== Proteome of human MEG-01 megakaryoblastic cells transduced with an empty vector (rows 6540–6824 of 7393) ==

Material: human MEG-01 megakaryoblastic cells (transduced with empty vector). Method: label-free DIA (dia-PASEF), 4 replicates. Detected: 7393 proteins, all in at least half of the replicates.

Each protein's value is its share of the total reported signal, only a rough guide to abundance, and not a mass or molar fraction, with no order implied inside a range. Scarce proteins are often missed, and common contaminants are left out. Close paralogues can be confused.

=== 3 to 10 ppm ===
ABCB11 (Bile salt export pump); ABHD13 (Protein ABHD13); ACOT11 (Acyl-coenzyme A thioesterase 11); ACP3 (Prostatic acid phosphatase); ACVR1 (Activin receptor type-1); ADCK5 (Uncharacterized aarF domain-containing protein kinase 5); AFTPH (Aftiphilin); AGTPBP1 (Cytosolic carboxypeptidase 1); AKAP11 (A-kinase anchor protein 11); AKIRIN2 (Akirin-2); ALKBH7 (Alpha-ketoglutarate-dependent dioxygenase alkB homolog 7, mitochondrial); ANGEL2 (Protein angel homolog 2); ANKRD11 (Ankyrin repeat domain-containing protein 11); ANKRD13D (Ankyrin repeat domain-containing protein 13D); AP5S1 (AP-5 complex subunit sigma-1); APOBEC3F (DNA dC->dU-editing enzyme APOBEC-3F); ARID4A (AT-rich interactive domain-containing protein 4A); ARRDC1 (Arrestin domain-containing protein 1); ATAD2B (ATPase family AAA domain-containing protein 2B); ATG13 (Autophagy-related protein 13); ATG2B (Autophagy-related protein 2 homolog B); ATG4A (Cysteine protease ATG4A); BACH1 (Transcription regulator protein BACH1); BIN1 (Myc box-dependent-interacting protein 1); BTN2A1 (Butyrophilin subfamily 2 member A1); C16orf54 (Transmembrane protein C16orf54).
C1orf198 (Uncharacterized protein C1orf198); CARD19 (Caspase recruitment domain-containing protein 19); CCDC117 (Coiled-coil domain-containing protein 117); CCDC82 (Coiled-coil domain-containing protein 82); CCNE1 (G1/S-specific cyclin-E1); CCNYL1 (Cyclin-Y-like protein 1); CDC25C (M-phase inducer phosphatase 3); CDC7 (Cell division cycle 7-related protein kinase); CDCA3 (Cell division cycle-associated protein 3); CDCA7L (Cell division cycle-associated 7-like protein); CDIN1 (CDAN1-interacting nuclease 1); CDK16 (Cyclin-dependent kinase 16); CDR2 (Cerebellar degeneration-related protein 2); CDT1 (DNA replication factor Cdt1); CENPL (Centromere protein L); CENPM (Centromere protein M); CEP350 (Centrosome-associated protein 350); CEP83 (Centrosomal protein of 83 kDa); CFH (Complement factor H); CHD6 (Chromodomain-helicase-DNA-binding protein 6); CLCN6 (H(+)/Cl(-) exchange transporter 6); CMTR2 (Cap-specific mRNA (nucleoside-2'-O-)-methyltransferase 2); CNOT8 (CCR4-NOT transcription complex subunit 8); COCH (Cochlin); CUEDC2 (CUE domain-containing protein 2); CYTH2 (Cytohesin-2).
DBF4 (Protein DBF4 homolog A); DCP1B (mRNA-decapping enzyme 1B); DHX32 (Putative pre-mRNA-splicing factor ATP-dependent RNA helicase DHX32); DNASE1L1 (Deoxyribonuclease-1-like 1); DOLPP1 (Dolichyldiphosphatase 1); DOP1B (Protein DOP1B); DPYD (Dihydropyrimidine dehydrogenase [NADP(+)]); DSC2 (Desmocollin-2); DTWD1 (tRNA-uridine aminocarboxypropyltransferase 1); DTWD2 (tRNA-uridine aminocarboxypropyltransferase 2); DUSP11 (RNA/RNP complex-1-interacting phosphatase); EPC1 (Enhancer of polycomb homolog 1); ERN1 (Serine/threonine-protein kinase/endoribonuclease IRE1); ESCO1 (N-acetyltransferase ESCO1); FAAP100 (Fanconi anemia core complex-associated protein 100); FAM171A1 (Protein FAM171A1); FAM174B (Membrane protein FAM174B); FAM234B (Protein FAM234B); FAM83H (Protein FAM83H); FBXO4 (F-box only protein 4); FKRP (Ribitol 5-phosphate transferase FKRP); FNDC3B (Fibronectin type III domain-containing protein 3B); FOSL2 (Fos-related antigen 2); FOXL2 (Forkhead box protein L2); FOXRED2 (FAD-dependent oxidoreductase domain-containing protein 2); FRMD3 (FERM domain-containing protein 3).
FYCO1 (FYVE and coiled-coil domain-containing protein 1); GAS2L3 (GAS2-like protein 3); GGNBP2 (Gametogenetin-binding protein 2); GNPTAB (N-acetylglucosamine-1-phosphotransferase subunits alpha/beta); GON4L/YY1AP1 (GON-4-like protein); HECTD4 (Probable E3 ubiquitin-protein ligase HECTD4); HHEX (Hematopoietically-expressed homeobox protein HHEX); HIVEP2 (Transcription factor HIVEP2); HMGCR (3-hydroxy-3-methylglutaryl-coenzyme A reductase); HOMEZ (Homeobox and leucine zipper protein Homez); HPS3 (BLOC-2 complex member HPS3); HPS4 (BLOC-3 complex member HPS4); HS1BP3 (HCLS1-binding protein 3); HSD17B7 (3-keto-steroid reductase/17-beta-hydroxysteroid dehydrogenase 7); HYAL3 (Hyaluronidase-3); HYCC2 (Hyccin 2); ICA1 (Islet cell autoantigen 1); ICE2 (Little elongation complex subunit 2); IFIT5 (Interferon-induced protein with tetratricopeptide repeats 5); IGF2BP2 (Insulin-like growth factor 2 mRNA-binding protein 2); IGSF3 (Immunoglobulin superfamily member 3); IL16 (Pro-interleukin-16); ING3 (Inhibitor of growth protein 3); IQCB1 (IQ calmodulin-binding motif-containing protein 1); IRAG2 (Inositol 1,4,5-triphosphate receptor associated 2); KATNBL1 (KATNB1-like protein 1).
KBTBD7 (Kelch repeat and BTB domain-containing protein 7); KCTD5 (BTB/POZ domain-containing protein KCTD5); KDM5B (Lysine-specific demethylase 5B); KDM8 (Bifunctional peptidase and arginyl-hydroxylase JMJD5); KIAA1191 (Putative monooxygenase p33MONOX); KIAA1586 (E3 SUMO-protein ligase KIAA1586); KIF21B (Kinesin-like protein KIF21B); KLF1 (Krueppel-like factor 1); KLF3 (Krueppel-like factor 3); KMT2C (Histone-lysine N-methyltransferase 2C); LIN52 (Protein lin-52 homolog); LMCD1 (LIM and cysteine-rich domains protein 1); LMTK2 (Serine/threonine-protein kinase LMTK2); LRFN1 (Leucine-rich repeat and fibronectin type III domain-containing protein 1); LRRC8B (Volume-regulated anion channel subunit LRRC8B); LSM11 (U7 snRNA-associated Sm-like protein LSm11); MB21D2 (Nucleotidyltransferase MB21D2); MBD4 (Methyl-CpG-binding domain protein 4); MITD1 (MIT domain-containing protein 1); MREG (Melanoregulin); MROH1 (Maestro heat-like repeat-containing protein family member 1); MTF2 (Metal-response element-binding transcription factor 2); MTFR1 (Mitochondrial fission regulator 1); MTMR1 (Phosphatidylinositol-3-phosphate phosphatase MTMR1); MTRF1 (Peptide chain release factor 1, mitochondrial); MTRR (Methionine synthase reductase).
NABP2 (SOSS complex subunit B1); NBR1 (Next to BRCA1 gene 1 protein); NCR3LG1 (Natural cytotoxicity triggering receptor 3 ligand 1); NDOR1 (NADPH-dependent diflavin oxidoreductase 1); NECTIN1 (Nectin-1); NEK3 (Serine/threonine-protein kinase Nek3); NFKBIL1 (NF-kappa-B inhibitor-like protein 1); NFYA (Nuclear transcription factor Y subunit alpha); NIPA1 (Magnesium transporter NIPA1); NRP1 (Neuropilin-1); NXT2 (NTF2-related export protein 2); OGFOD2 (2-oxoglutarate and iron-dependent oxygenase domain-containing protein 2); OMA1 (Metalloendopeptidase OMA1, mitochondrial); OTUD3 (OTU domain-containing protein 3); OTUD7B (OTU domain-containing protein 7B); PACS2 (Phosphofurin acidic cluster sorting protein 2); PALS1 (Protein PALS1); PANX1 (Pannexin-1); PARD3B (Partitioning defective 3 homolog B); PBXIP1 (Pre-B-cell leukemia transcription factor-interacting protein 1); PCGF5 (Polycomb group RING finger protein 5); PDE4DIP (Myomegalin); PEX13 (Peroxisomal membrane protein PEX13); PHC1 (Polyhomeotic-like protein 1); PHF2 (Lysine-specific demethylase PHF2); PHLDB3 (Pleckstrin homology-like domain family B member 3).
PIK3C2B (Phosphatidylinositol 4-phosphate 3-kinase C2 domain-containing subunit beta); PIP5K1C (Phosphatidylinositol 4-phosphate 5-kinase type-1 gamma); PLA2G15 (Lysosomal phospholipase A and acyltransferase); PLAUR (Urokinase plasminogen activator surface receptor); PLEKHA3 (Pleckstrin homology domain-containing family A member 3); PLEKHA5 (Pleckstrin homology domain-containing family A member 5); PLEKHA8 (Pleckstrin homology domain-containing family A member 8); PLXDC2 (Plexin domain-containing protein 2); POFUT2 (GDP-fucose protein O-fucosyltransferase 2); POMT1 (Protein O-mannosyl-transferase 1); PPP2R5B (Serine/threonine-protein phosphatase 2A 56 kDa regulatory subunit beta isoform); PRR12 (Proline-rich protein 12); PRR14 (Proline-rich protein 14); PRR3 (Proline-rich protein 3); PSD3 (PH and SEC7 domain-containing protein 3); PSMB10 (Proteasome subunit beta type-10); PSRC1 (Proline/serine-rich coiled-coil protein 1); PTEN (Phosphatidylinositol 3,4,5-trisphosphate 3-phosphatase and dual-specificity protein phosphatase PTEN); PTPN22 (Tyrosine-protein phosphatase non-receptor type 22); PXN (Paxillin); PYROXD1 (Pyridine nucleotide-disulfide oxidoreductase domain-containing protein 1); RAB31 (Ras-related protein Rab-31); RAB43 (Ras-related protein Rab-43); RAB44 (Ras-related protein Rab-44); RAI14 (Ankycorbin); RBL2 (Retinoblastoma-like protein 2).
RCAN1 (Calcipressin-1); RCBTB1 (RCC1 and BTB domain-containing protein 1); RCSD1 (CapZ-interacting protein); RFXAP (Regulatory factor X-associated protein); RHPN2 (Rhophilin-2); RIPOR1 (Rho family-interacting cell polarization regulator 1); RLF (Zinc finger protein Rlf); RMDN2 (Regulator of microtubule dynamics protein 2); RNF141 (RING finger protein 141); RNF34 (E3 ubiquitin-protein ligase RNF34); RPS6KA4 (Ribosomal protein S6 kinase alpha-4); RWDD2B (RWD domain-containing protein 2B); SAMD4B (Protein Smaug homolog 2); SCAP (Sterol regulatory element-binding protein cleavage-activating protein); SCARF1 (Scavenger receptor class F member 1); SCMH1 (Polycomb protein SCMH1); SCPEP1 (Retinoid-inducible serine carboxypeptidase); SENP7 (Sentrin-specific protease 7); SESTD1 (SEC14 domain and spectrin repeat-containing protein 1); SETD1B (Histone-lysine N-methyltransferase SETD1B); SH3BP5L (SH3 domain-binding protein 5-like); SHPRH (E3 ubiquitin-protein ligase SHPRH); SIDT2 (SID1 transmembrane family member 2); SINHCAF (SIN3-HDAC complex-associated factor); SIRT7 (NAD-dependent protein deacetylase sirtuin-7); SLC25A25 (Mitochondrial adenyl nucleotide antiporter SLC25A25).
SLC25A40 (Mitochondrial glutathione transporter SLC25A40); SLC25A44 (Solute carrier family 25 member 44); SLC29A2 (Equilibrative nucleoside transporter 2); SLC29A3 (Equilibrative nucleoside transporter 3); SLC35B1 (Solute carrier family 35 member B1); SLC9A1 (Sodium/hydrogen exchanger 1); SMAD5 (Mothers against decapentaplegic homolog 5); SMIM7 (Small integral membrane protein 7); SNAPC4 (snRNA-activating protein complex subunit 4); SNX13 (Sorting nexin-13); SP1 (Transcription factor Sp1); SP140L (Nuclear body protein SP140-like protein); SP2 (Transcription factor Sp2); SREK1IP1 (Protein SREK1IP1); SRRD (SRR1-like protein); STAP1 (Signal-transducing adaptor protein 1); STARD8 (StAR-related lipid transfer protein 8); STIM2 (Stromal interaction molecule 2); STRIP2 (Striatin-interacting protein 2); SULT1A2 (Sulfotransferase 1A2); SYNJ1 (Synaptojanin-1); TADA3 (Transcriptional adapter 3); TAF9B (Transcription initiation factor TFIID subunit 9B); TBC1D22B (TBC1 domain family member 22B); TBCK (TBC domain-containing protein kinase-like protein); TBXAS1 (Thromboxane-A synthase).
TEAD4 (Transcriptional enhancer factor TEF-3); TECPR1 (Tectonin beta-propeller repeat-containing protein 1); TECPR2 (Tectonin beta-propeller repeat-containing protein 2); TEK (Angiopoietin-1 receptor); TFDP2 (Transcription factor Dp-2); TIGAR (Fructose-2,6-bisphosphatase TIGAR); TMEM101 (Transmembrane protein 101); TMOD1 (Tropomodulin-1); TMT1A (Thiol S-methyltransferase TMT1A); TNRC18 (Trinucleotide repeat-containing gene 18 protein); TOMM7 (Mitochondrial import receptor subunit TOM7 homolog); TPK1 (Thiamine pyrophosphokinase 1); TRIM3 (Tripartite motif-containing protein 3); TRIM38 (E3 ubiquitin-protein ligase TRIM38); TRIM59 (Tripartite motif-containing protein 59); TRMT61B (tRNA (adenine(58)-N(1))-methyltransferase, mitochondrial); TROAP (Tastin); TTC33 (Tetratricopeptide repeat protein 33); UEVLD (Ubiquitin-conjugating enzyme E2 variant 3); UPRT (Uracil phosphoribosyltransferase homolog); USP33 (Ubiquitin carboxyl-terminal hydrolase 33); USP40 (Ubiquitin carboxyl-terminal hydrolase 40); USP42 (Ubiquitin carboxyl-terminal hydrolase 42); VANGL1 (Vang-like protein 1); WASHC2C (WASH complex subunit 2C); WDFY2 (WD repeat and FYVE domain-containing protein 2).
WDR35 (WD repeat-containing protein 35); WDSUB1 (WD repeat, SAM and U-box domain-containing protein 1); WEE1 (Wee1-like protein kinase); WNT11 (Protein Wnt-11); WT1 (Wilms tumor protein); WWP2 (NEDD4-like E3 ubiquitin-protein ligase WWP2); XIAP (E3 ubiquitin-protein ligase XIAP); XYLT2 (Xylosyltransferase 2); YDJC (Carbohydrate deacetylase); ZBTB17 (Zinc finger and BTB domain-containing protein 17); ZBTB40 (Zinc finger and BTB domain-containing protein 40); ZBTB9 (Zinc finger and BTB domain-containing protein 9); ZFYVE26 (Zinc finger FYVE domain-containing protein 26); ZKSCAN1 (Zinc finger protein with KRAB and SCAN domains 1); ZNF101 (Zinc finger protein 101); ZNF131 (Zinc finger protein 131); ZNF14 (Zinc finger protein 14); ZNF184 (Zinc finger protein 184); ZNF195 (Zinc finger protein 195); ZNF430 (Zinc finger protein 430); ZNF484 (Zinc finger protein 484); ZNF516 (Zinc finger protein 516); ZNF526 (Zinc finger protein 526); ZNF639 (Zinc finger protein 639); ZNF804A/GPATCH8 (Zinc finger protein 804A).